## rpl5a (60S ribosomal protein L5) in Salmo salar

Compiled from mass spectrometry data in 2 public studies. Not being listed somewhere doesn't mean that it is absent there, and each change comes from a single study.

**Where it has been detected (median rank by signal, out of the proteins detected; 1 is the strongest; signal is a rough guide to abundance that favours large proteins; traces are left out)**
- pituitary gland | #410 of 9400 (1 study)
- skin mucus | #170 of 860 (1 study)
- telencephalon | #1200 of 9700 (1 study)
- optic tectum | #1700 of 9400 (1 study)
- cerebellum | #1800 of 9300 (1 study)
- medulla oblongata | #2800 of 9100 (1 study)